LPU83_0073 Putative semialdehyde dehydrogenase protein, Rhizobium favelukesii [W6R459]

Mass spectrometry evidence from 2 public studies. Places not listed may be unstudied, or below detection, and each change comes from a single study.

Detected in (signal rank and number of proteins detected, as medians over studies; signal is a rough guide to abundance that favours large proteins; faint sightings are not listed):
• cultured cells: no. 470 of 3300 (1 study)

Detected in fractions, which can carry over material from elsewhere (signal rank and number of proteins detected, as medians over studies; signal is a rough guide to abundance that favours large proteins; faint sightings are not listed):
• cultured cells, cytosol: no. 130 of 1800 (1 study)
• cultured cells, membranes: no. 340 of 2800 (1 study)